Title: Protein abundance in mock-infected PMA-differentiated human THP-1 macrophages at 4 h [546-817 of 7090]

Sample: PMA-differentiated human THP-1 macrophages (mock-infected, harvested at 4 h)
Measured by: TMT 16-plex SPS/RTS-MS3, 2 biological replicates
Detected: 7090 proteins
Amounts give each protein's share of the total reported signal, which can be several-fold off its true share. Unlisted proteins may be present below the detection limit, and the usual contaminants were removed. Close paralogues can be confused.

Isoleucine--tRNA ligase, mitochondrial (IARS2): 0.04%; 26S proteasome non-ATPase regulatory subunit 12 (PSMD12): 0.04%; Apoptosis-inducing factor 1, mitochondrial (AIFM1): 0.039%; Catechol O-methyltransferase (COMT): 0.039%; Solute carrier family 25 member 3 (SLC25A3): 0.039%; Torsin-1A-interacting protein 1 (TOR1AIP1): 0.039%; A-kinase anchor protein 9 (AKAP9): 0.039%; Carnitine O-palmitoyltransferase 2, mitochondrial (CPT2): 0.039%; Golgin subfamily A member 2 (GOLGA2): 0.039%; Acetyl-CoA acetyltransferase, mitochondrial (ACAT1): 0.039%; Transmembrane emp24 domain-containing protein 10 (TMED10): 0.039%; Chitinase-3-like protein 1 (CHI3L1): 0.039%; Histone H1.5 (H1-5): 0.039%; RuvB-like 2 (RUVBL2): 0.039%; Large ribosomal subunit protein uL3 (RPL3): 0.039%; Scaffold protein ILK (ILK): 0.039%; Nucleolar protein 56 (NOP56): 0.039%; Nucleosome assembly protein 1-like 1 (NAP1L1): 0.039%; Medium-chain specific acyl-CoA dehydrogenase, mitochondrial (ACADM): 0.039%; Elongation factor 1-beta (EEF1B2): 0.039%; Serine hydroxymethyltransferase, mitochondrial (SHMT2): 0.038%; Serine/arginine repetitive matrix protein 2 (SRRM2): 0.038%; Protein diaphanous homolog 2 (DIAPH2): 0.038%; Large ribosomal subunit protein eL28 (RPL28): 0.038%; Serine--tRNA ligase, cytoplasmic (SARS1): 0.038%; N-myc-interactor (NMI): 0.038%.
Myosin-10 (MYH10): 0.038%; Sister chromatid cohesion protein PDS5 homolog B (PDS5B): 0.038%; Annexin A2 (ANXA2): 0.038%; Metastasis-associated protein MTA2 (MTA2): 0.038%; Kinetochore-associated protein 1 (KNTC1): 0.038%; Adenine phosphoribosyltransferase (APRT): 0.038%; Enhancer of mRNA-decapping protein 4 (EDC4): 0.038%; EH domain-containing protein 1 (EHD1): 0.038%; Malectin (MLEC): 0.038%; NBAS subunit of NRZ tethering complex (NBAS): 0.038%; Integrin alpha-L (ITGAL): 0.038%; Exosome RNA helicase MTR4 (MTREX): 0.038%; Peroxiredoxin-5, mitochondrial (PRDX5): 0.038%; Small ribosomal subunit protein uS13 (RPS18): 0.038%; Unconventional myosin-Va (MYO5A): 0.038%; Proteasome subunit alpha type-4 (PSMA4): 0.038%; Signal transducer and activator of transcription 1-alpha/beta (STAT1): 0.038%; Small ribosomal subunit protein uS8 (RPS15A): 0.038%; Exosome complex component 10 (EXOSC10): 0.038%; Lamin-B2 (LMNB2): 0.038%; Microtubule-associated protein 1S (MAP1S): 0.038%; DNA replication licensing factor MCM4 (MCM4): 0.038%; Apoptotic chromatin condensation inducer in the nucleus (ACIN1): 0.038%; Beta-adrenergic receptor kinase 1 (GRK2): 0.037%; Sacsin (SACS): 0.037%; Golgi apparatus protein 1 (GLG1): 0.037%.
26S proteasome non-ATPase regulatory subunit 3 (PSMD3): 0.037%; Probable JmjC domain-containing histone demethylation protein 2C (JMJD1C): 0.037%; Protein Niban 1 (NIBAN1): 0.037%; ATP-dependent 6-phosphofructokinase, liver type (PFKL): 0.037%; Ras GTPase-activating protein-binding protein 1 (G3BP1): 0.037%; Transforming protein RhoA (RHOA): 0.037%; V-type proton ATPase catalytic subunit A (ATP6V1A): 0.037%; Glucosidase 2 subunit beta (PRKCSH): 0.037%; TATA element modulatory factor (TMF1): 0.037%; DNA replication licensing factor MCM2 (MCM2): 0.037%; Isocitrate dehydrogenase [NADP] cytoplasmic (IDH1): 0.037%; CLIP-associating protein 2 (CLASP2): 0.037%; Thioredoxin-dependent peroxide reductase, mitochondrial (PRDX3): 0.037%; Ribosomal L1 domain-containing protein 1 (RSL1D1): 0.037%; Unconventional myosin-If (MYO1F): 0.037%; Phosphatidylinositol transfer protein beta isoform (PITPNB): 0.037%; Tubulin beta-4B chain (TUBB4B): 0.037%; Exportin-T (XPOT): 0.037%; Proteasome activator complex subunit 2 (PSME2): 0.037%; Superoxide dismutase [Cu-Zn] (SOD1): 0.037%; Large ribosomal subunit protein uL1 (RPL10A): 0.036%; Sec1 family domain-containing protein 1 (SCFD1): 0.036%; Eukaryotic translation initiation factor 3 subunit M (EIF3M): 0.036%; Glycogen debranching enzyme (AGL): 0.036%; ER membrane protein complex subunit 1 (EMC1): 0.036%; LIM and SH3 domain protein 1 (LASP1): 0.036%.
Thymidine phosphorylase (TYMP): 0.036%; ATP synthase peripheral stalk subunit d, mitochondrial (ATP5PD): 0.036%; WD40 repeat-containing protein SMU1 (SMU1): 0.036%; Rab3 GTPase-activating protein catalytic subunit (RAB3GAP1): 0.036%; E3 ubiquitin-protein ligase UBR5 (UBR5): 0.036%; Alcohol dehydrogenase class-3 (ADH5): 0.036%; Splicing factor 45 (RBM17): 0.036%; Poly(A) polymerase alpha (PAPOLA): 0.036%; Leucine-rich repeat-containing protein 59 (LRRC59): 0.036%; SH3 domain-binding protein 1 (SH3BP1): 0.036%; Large ribosomal subunit protein eL6 (RPL6): 0.036%; Probable ATP-dependent RNA helicase DDX27 (DDX27): 0.036%; Caspase-1 (CASP1): 0.036%; Exosome complex exonuclease RRP44 (DIS3): 0.036%; Probable ATP-dependent RNA helicase DDX6 (DDX6): 0.036%; Spliceosome associated factor 3, U4/U6 recycling protein (SART3): 0.036%; Ribonucleases P/MRP protein subunit POP1 (POP1): 0.036%; Erlin-2 (ERLIN2): 0.036%; Prohibitin 1 (PHB1): 0.036%; Ataxin-10 (ATXN10): 0.036%; Mitochondrial import inner membrane translocase subunit TIM44 (TIMM44): 0.036%; Microtubule-associated protein RP/EB family member 1 (MAPRE1): 0.036%; Chloride intracellular channel protein 4 (CLIC4): 0.035%; ADP-ribosylation factor-like protein 8B (ARL8B): 0.035%; Oxysterol-binding protein-related protein 8 (OSBPL8): 0.035%; Protein S100-A6 (S100A6): 0.035%.
Wings apart-like protein homolog (WAPL): 0.035%; Thioredoxin-like protein 1 (TXNL1): 0.035%; Spermidine synthase (SRM): 0.035%; CD166 antigen (ALCAM): 0.035%; Thimet oligopeptidase (THOP1): 0.035%; Polyadenylate-binding protein 1 (PABPC1): 0.035%; Epidermal growth factor receptor substrate 15-like 1 (EPS15L1): 0.035%; Growth factor receptor-bound protein 2 (GRB2): 0.035%; Glutathione S-transferase kappa 1 (GSTK1): 0.035%; Protein MTSS 1 (MTSS1): 0.035%; Far upstream element-binding protein 1 (FUBP1): 0.035%; Sodium/potassium-transporting ATPase subunit alpha-1 (ATP1A1): 0.035%; Small ribosomal subunit protein uS12 (RPS23): 0.035%; Ras GTPase-activating protein nGAP (RASAL2): 0.035%; Coatomer subunit beta' (COPB2): 0.035%; Tyrosine-protein phosphatase non-receptor type 12 (PTPN12): 0.035%; Tyrosine-protein kinase CSK (CSK): 0.035%; Heterochromatin protein 1-binding protein 3 (HP1BP3): 0.035%; Electron transfer flavoprotein subunit alpha, mitochondrial (ETFA): 0.035%; Protein RCC2 (RCC2): 0.035%; Myosin light polypeptide 6 (MYL6): 0.035%; TATA-binding protein-associated factor 2N (TAF15): 0.035%; 14-3-3 protein theta (YWHAQ): 0.035%; Transcription elongation factor SPT6 (SUPT6H): 0.035%; Nuclear pore complex protein Nup205 (NUP205): 0.035%; SEC23-interacting protein (SEC23IP): 0.035%.
Stathmin (STMN1): 0.035%; Glutathione S-transferase Mu 3 (GSTM3): 0.035%; Eukaryotic translation initiation factor 3 subunit E (EIF3E): 0.035%; Protein transport protein Sec31A (SEC31A): 0.035%; S-formylglutathione hydrolase (ESD): 0.035%; Proteasome subunit alpha type-5 (PSMA5): 0.034%; Mitochondrial inner membrane m-AAA protease component AFG3L2 (AFG3L2): 0.034%; Adenylosuccinate synthetase isozyme 2 (ADSS2): 0.034%; DNA repair protein RAD50 (RAD50): 0.034%; RUN and FYVE domain-containing protein 1 (RUFY1): 0.034%; Activated RNA polymerase II transcriptional coactivator p15 (SUB1): 0.034%; U1 small nuclear ribonucleoprotein 70 kDa (SNRNP70): 0.034%; Serine/threonine-protein kinase SMG1 (SMG1): 0.034%; Protein transport protein Sec23B (SEC23B): 0.034%; Acetyl-CoA carboxylase 1 (ACACA): 0.034%; KH domain-containing, RNA-binding, signal transduction-associated protein 1 (KHDRBS1): 0.034%; Heterogeneous nuclear ribonucleoprotein A1 (HNRNPA1): 0.034%; Scaffold attachment factor B2 (SAFB2): 0.034%; Sorting nexin-5 (SNX5): 0.034%; Aldehyde dehydrogenase, mitochondrial (ALDH2): 0.034%; Eukaryotic peptide chain release factor GTP-binding subunit ERF3A (GSPT1): 0.034%; Peptidyl-prolyl cis-trans isomerase D (PPID): 0.034%; D-3-phosphoglycerate dehydrogenase (PHGDH): 0.034%; Prefoldin subunit 3 (VBP1): 0.034%; Protein transport protein Sec16A (SEC16A): 0.034%; GTP-binding nuclear protein Ran (RAN): 0.034%.
Serine/threonine-protein kinase mTOR (MTOR): 0.034%; Signal transducer and activator of transcription 3 (STAT3): 0.034%; Tyrosine-protein phosphatase non-receptor type 6 (PTPN6): 0.034%; Hexokinase-1 (HK1): 0.034%; Cytochrome b-c1 complex subunit 2, mitochondrial (UQCRC2): 0.034%; RNA-binding protein 28 (RBM28): 0.034%; Palmitoyl-protein thioesterase 1 (PPT1): 0.034%; Rho GDP-dissociation inhibitor 1 (ARHGDIA): 0.034%; Succinate--CoA ligase [GDP-forming] subunit beta, mitochondrial (SUCLG2): 0.034%; Polypyrimidine tract-binding protein 3 (PTBP3): 0.034%; Collagen alpha-1(VI) chain (COL6A1): 0.034%; Mitochondrial 10-formyltetrahydrofolate dehydrogenase (ALDH1L2): 0.034%; Phosphatidylinositol-3-phosphatase SAC1 (SACM1L): 0.033%; Nucleobindin-1 (NUCB1): 0.033%; Small subunit processome component 20 homolog (UTP20): 0.033%; Protein FMC1 homolog (FMC1): 0.033%; Protein disulfide-isomerase TMX3 (TMX3): 0.033%; Vesicular integral-membrane protein VIP36 (LMAN2): 0.033%; KRR1 small subunit processome component homolog (KRR1): 0.033%; 26S proteasome regulatory subunit 4 (PSMC1): 0.033%; Geranylgeranyl transferase type-2 subunit alpha (RABGGTA): 0.033%; Osteoclast-stimulating factor 1 (OSTF1): 0.033%; Eukaryotic translation initiation factor 5A-1 (EIF5A): 0.033%; Structural maintenance of chromosomes protein 4 (SMC4): 0.033%; Extended synaptotagmin-1 (ESYT1): 0.033%; Interferon-induced GTP-binding protein Mx1 (MX1): 0.033%.
Dihydropyrimidine dehydrogenase [NADP(+)] (DPYD): 0.033%; eIF5-mimic protein 1 (BZW2): 0.033%; Inverted formin-2 (INF2): 0.033%; V-type proton ATPase subunit H (ATP6V1H): 0.033%; Exocyst complex component 4 (EXOC4): 0.033%; Small ribosomal subunit protein uS7 (RPS5): 0.033%; Brefeldin A-inhibited guanine nucleotide-exchange protein 1 (ARFGEF1): 0.033%; Aldo-keto reductase family 1 member A1 (AKR1A1): 0.033%; Large ribosomal subunit protein eL13 (RPL13): 0.033%; Endoplasmic reticulum aminopeptidase 1 (ERAP1): 0.033%; Large ribosomal subunit protein uL6 (RPL9): 0.033%; Matrin-3 (MATR3): 0.033%; Kinesin light chain 1 (KLC1): 0.033%; Dynamin-1-like protein (DNM1L): 0.033%; Superkiller complex protein 2 (SKIC2): 0.033%; Poly(rC)-binding protein 1 (PCBP1): 0.033%; Protein mono-ADP-ribosyltransferase PARP4 (PARP4): 0.033%; Ubiquitin carboxyl-terminal hydrolase 24 (USP24): 0.033%; Endoplasmic reticulum resident protein 44 (ERP44): 0.033%; Cytoskeleton-associated protein 4 (CKAP4): 0.033%; Ena/VASP-like protein (EVL): 0.033%; Large ribosomal subunit protein uL13 (RPL13A): 0.033%; NAD(P)H dehydrogenase [quinone] 1 (NQO1): 0.033%; Calponin-2 (CNN2): 0.033%; Serine/threonine-protein kinase 4 (STK4): 0.033%; Nipped-B-like protein (NIPBL): 0.032%.
DnaJ homolog subfamily C member 7 (DNAJC7): 0.032%; E3 ubiquitin-protein ligase DTX3L (DTX3L): 0.032%; Supervillin (SVIL): 0.032%; SH3 domain-containing kinase-binding protein 1 (SH3KBP1): 0.032%; Phosphatidylinositol 4-kinase alpha (PI4KA): 0.032%; RNA transcription, translation and transport factor protein (RTRAF): 0.032%; Cyclin-G-associated kinase (GAK): 0.032%; Unconventional myosin-VI (MYO6): 0.032%; Gamma-tubulin complex component 2 (TUBGCP2): 0.032%; Zinc finger CCCH domain-containing protein 15 (ZC3H15): 0.032%; Thiol S-methyltransferase TMT1B (TMT1B): 0.032%; WASH complex subunit 5 (WASHC5): 0.032%; Small ribosomal subunit protein eS17 (RPS17): 0.032%; Protein phosphatase methylesterase 1 (PPME1): 0.032%; Huntingtin (HTT): 0.032%; U1 small nuclear ribonucleoprotein A (SNRPA): 0.032%; Phosphopantothenate--cysteine ligase (PPCS): 0.032%; SWI/SNF-related matrix-associated actin-dependent regulator of chromatin subfamily A member 4 (SMARCA4): 0.032%; N-acylneuraminate cytidylyltransferase (CMAS): 0.032%; Neurolysin, mitochondrial (NLN): 0.032%; Immunity-related GTPase family Q protein (IRGQ): 0.032%; Acidic leucine-rich nuclear phosphoprotein 32 family member B (ANP32B): 0.032%; 1-phosphatidylinositol 4,5-bisphosphate phosphodiesterase beta-3 (PLCB3): 0.032%; 14-3-3 protein eta (YWHAH): 0.032%; Protein SON (SON): 0.032%; Sorting nexin-9 (SNX9): 0.031%.
Terminal uridylyltransferase 7 (TUT7): 0.031%; Protein PBDC1 (PBDC1): 0.031%; Atlastin-3 (ATL3): 0.031%; Nuclear pore membrane glycoprotein 210 (NUP210): 0.031%; Long-chain-fatty-acid--CoA ligase 5 (ACSL5): 0.031%; Protein transport protein Sec24D (SEC24D): 0.031%; Erlin-1 (ERLIN1): 0.031%; Cytochrome c (CYCS): 0.031%; 26S proteasome regulatory subunit 6B (PSMC4): 0.031%; SUN domain-containing protein 2 (SUN2): 0.031%; Deoxyribonuclease TATDN1 (TATDN1): 0.031%; Volume-regulated anion channel subunit LRRC8C (LRRC8C): 0.031%; Transcription elongation factor SPT5 (SUPT5H): 0.031%; Electron transfer flavoprotein subunit beta (ETFB): 0.031%; Calcium-binding protein 39 (CAB39): 0.031%; Vacuolar protein sorting-associated protein 29 (VPS29): 0.031%; Integrin alpha-5 (ITGA5): 0.031%; ERO1-like protein alpha (ERO1A): 0.031%; Fibronectin type-III domain-containing protein 3A (FNDC3A): 0.031%; Eukaryotic translation initiation factor 2 subunit 2 (EIF2S2): 0.031%; Insulin-like growth factor 2 mRNA-binding protein 2 (IGF2BP2): 0.031%; Eukaryotic translation initiation factor 3 subunit J (EIF3J): 0.031%; Rap1 GTPase-GDP dissociation stimulator 1 (RAP1GDS1): 0.031%; Transcription elongation regulator 1 (TCERG1): 0.031%; Zinc finger protein ZPR1 (ZPR1): 0.031%; Dimethyladenosine transferase 2, mitochondrial (TFB2M): 0.031%.
DNA replication licensing factor MCM3 (MCM3): 0.031%; Sterile alpha motif domain-containing protein 9-like (SAMD9L): 0.031%; RNA-binding protein 14 (RBM14): 0.031%; Coronin-1B (CORO1B): 0.031%; Lysosome membrane protein 2 (SCARB2): 0.031%; Protein furry homolog-like (FRYL): 0.031%; Large ribosomal subunit protein eL38 (RPL38): 0.031%; 5'-3' exoribonuclease 1 (XRN1): 0.031%; Tyrosine-protein kinase SYK (SYK): 0.031%; Multifunctional procollagen lysine hydroxylase and glycosyltransferase LH3 (PLOD3): 0.031%; Cullin-5 (CUL5): 0.031%; DNA replication licensing factor MCM6 (MCM6): 0.031%.